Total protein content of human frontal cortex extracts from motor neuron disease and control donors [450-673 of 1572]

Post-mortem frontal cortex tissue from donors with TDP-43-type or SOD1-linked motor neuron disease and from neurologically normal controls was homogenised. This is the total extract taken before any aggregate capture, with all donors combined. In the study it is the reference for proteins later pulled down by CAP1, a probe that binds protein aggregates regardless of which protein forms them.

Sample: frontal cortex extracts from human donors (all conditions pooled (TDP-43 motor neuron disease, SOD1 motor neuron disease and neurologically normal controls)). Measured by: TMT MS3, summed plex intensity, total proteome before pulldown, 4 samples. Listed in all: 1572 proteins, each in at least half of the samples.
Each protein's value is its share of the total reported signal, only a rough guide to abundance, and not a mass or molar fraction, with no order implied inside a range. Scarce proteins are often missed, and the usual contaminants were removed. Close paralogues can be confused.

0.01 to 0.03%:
A2M [P01023]; AARS1 [P49588]; ABHD10 [Q9NUJ1]; ABI1 [Q8IZP0]; ACLY [P53396]; ACOT13 [Q9NPJ3]; ACTN2 [P35609]; ACTR3 [P61158]; ACYP2 [P14621]; AK3 [Q9UIJ7]; AKR7A2 [O43488]; ALDH1L1 [O75891]; ANP32A [P39687]; ANXA2/ANXA2P2 [P07355]; APP [P05067]; ARPC2 [O15144]; ARRB1/ARRB2 [P49407]; ASRGL1 [Q7L266]; ATP2B4 [P23634].
ATP5F1EP2 [Q5VTU8]; ATP5PO [P48047]; ATP6V1G2 [O95670]; ATP6V1H [Q9UI12]; BCAP31 [P51572]; BSN [Q9UPA5]; C3 [P01024]; CAB39 [Q9Y376]; CACYBP [Q9HB71]; CADM1 [Q9BY67]; CADM4 [Q8NFZ8]; CADPS [Q9ULU8]; CALB1 [P05937]; CAPZA2 [P47755]; CAT [P04040]; CCT2 [P78371]; CCT4 [P50991]; CDH13 [P55290]; CLU [P10909].
CNTNAP1 [P78357]; COX5A [P20674]; COX5B [P10606]; CRAT [P43155]; CRYL1 [Q9Y2S2]; CYB5R3 [P00387]; CYC1 [P08574]; DBN1 [Q16643]; DCTN1 [Q14203]; DDT/DDTL [P30046]; DLAT [P10515]; DLG4 [P78352]; DPP6 [P42658]; DPYSL4 [O14531]; EEA1 [Q15075]; EEF2 [P13639]; EHD3 [Q9NZN3]; EIF4A2 [Q14240]; EPB41L1 [Q9H4G0].
EPB41L2 [O43491]; EPDR1 [Q9UM22]; ERP29 [P30040]; ETFB [P38117]; FARSB [Q9NSD9]; FASN [P49327]; FBXO2 [Q9UK22]; FKBP3 [Q00688]; FN3K [Q9H479]; G6PD [P11413]; GABARAPL2 [P60520]; GANAB [Q14697]; GARS1 [P41250]; GATD3 [P0DPI2]; GDAP1 [Q8TB36]; GLS [O94925]; GLTP [Q9NZD2]; GNB2 [P62879]; GPM6B [Q13491].
GPX4 [P36969]; GSR [P00390]; GSS [P48637]; GSTM5 [P46439]; H1-0 [P07305]; H2AZ2/H2AZ1 [Q71UI9]; HDGFL3 [Q9Y3E1]; HDHD2 [Q9H0R4]; HNRNPA1/HNRNPA1L2/HNRNPA1L3 [P09651]; HNRNPA3 [P51991]; HNRNPC/HNRNPCL4/HNRNPCL1/… [P07910]; HNRNPDL [O14979]; HP1BP3 [Q5SSJ5]; HSPA12A [O43301]; HSPA4L [O95757]; IDH1 [O75874]; IDH3B [O43837]; IGHG2 [P01859]; ILF3 [Q12906].
KIAA0513 [O60268]; KPNB1 [Q14974]; LTA4H [P09960]; MACROH2A1 [O75367]; MAPRE2 [Q15555]; MTPN [P58546]; MYL6 [P60660]; NAPA [P54920]; NAXE [Q8NCW5]; NCALD [P61601]; NCAM2 [O15394]; NDRG1 [Q92597]; NDRG3 [Q9UGV2]; NDRG4 [Q9ULP0]; NDUFAB1 [O14561]; OGDH [Q02218]; PABPC1/PABPC3 [P11940]; PADI2 [Q9Y2J8]; PCBP1 [Q15365].
PGLS [O95336]; PIN1 [Q13526]; PLS3 [P13797]; PNPO [Q9NVS9]; PPA1 [Q15181]; PPIB [P23284]; PPIF [P30405]; PPP1CB [P62140]; PPP1R7 [Q15435]; PPP2R2A [P63151]; PPP5C [P53041]; PRKACA [P17612]; PRKAR2B [P31323]; PRKCSH [P14314]; PSIP1 [O75475]; PSMA1 [P25786]; PSMA5 [P28066]; PSMA7/PSMA8 [O14818]; PTGDS [P41222].
PTGES3 [Q15185]; PTPA [Q15257]; PVALB [P20472]; RAB10 [P61026]; RAB14 [P61106]; RAB3C [Q96E17]; RAB5B [P61020]; RAB7A [P51149]; RAP1A [P62834]; RAP1GDS1 [P52306]; REEP5 [Q00765]; RHOB [P62745]; RIDA [P52758]; RNH1 [P13489]; RPH3A [Q9Y2J0]; RPL10A [P62906]; RPL7A [P62424]; RPLP0/RPLP0P6 [P05388]; RPLP2 [P05387].
RPS12 [P25398]; S100A8 [P05109]; SEPTIN6 [Q14141]; SFPQ [P23246]; SH3BGRL [O75368]; SH3GL3 [Q99963]; SH3GLB2 [Q9NR46]; SLC25A3 [Q00325]; SUCLA2 [Q9P2R7]; SV2B [Q7L1I2]; SYNCRIP [O60506]; TCP1 [P17987]; TNC [P24821]; TPD52 [P55327]; TPM3 [P06753]; TPP1 [O14773]; UBE2D2/UBE2D3/UBE2D4/… [P62837]; UBE2M [P61081]; UGP2 [Q16851].
UQCRQ [O14949]; VAMP2/VAMP3 [P63027]; VAPB [O95292]; WDR1 [O75083]; YARS1 [P54577].

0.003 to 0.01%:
ACAT2 [Q9BWD1]; AHNAK [Q09666]; ARL3 [P36405]; ARPC1A [Q92747]; ARPC5L [Q9BPX5]; ATP2B2 [Q01814]; ATP5PB [P24539]; B2M [P61769]; BLVRB [P30043]; C1QBP [Q07021]; CD44 [P16070]; CD81 [P60033]; COPS4 [Q9BT78]; CPE [P16870]; CST3 [P01034]; CTNNB1 [P35222]; DMTN [Q08495]; DNM2 [P50570]; ECH1 [Q13011]; EIF4B [P23588].
ENOPH1 [Q9UHY7]; EPN1 [Q9Y6I3]; FAHD1 [Q6P587]; GPD1L [Q8N335]; HGS [O14964]; HSDL2 [Q6YN16]; KTN1 [Q86UP2]; MAPK3 [P27361]; NAXD [Q8IW45]; PAFAH1B2 [P68402]; PDCD6 [O75340]; PHPT1 [Q9NRX4]; PRPS1/PRPS1L1 [P60891]; PTGR1 [Q14914]; RDX [P35241]; RPL31 [P62899]; RPLP1 [P05386]; RPS23 [P62266]; SARS1 [P49591]; SEPTIN4 [O43236].
SGTB [Q96EQ0]; SLC2A3/SLC2A14 [P11169]; SPARCL1 [Q14515]; SSBP1 [Q04837]; TXNL1 [O43396]; UQCRB [P14927]; VPS35 [Q96QK1]; WARS1 [P23381].